# gtr-1 Glutathione reductase in Neurospora crassa [Q873E8]

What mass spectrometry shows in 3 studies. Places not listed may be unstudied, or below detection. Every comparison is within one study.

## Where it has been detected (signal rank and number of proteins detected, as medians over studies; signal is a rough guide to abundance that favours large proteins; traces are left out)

  mycelium  rank 360 of 3600 (1 study)
  conidia  rank 390 of 3600 (1 study)
  cultured cells  rank 490 of 3200 (2 studies, 440 to 550)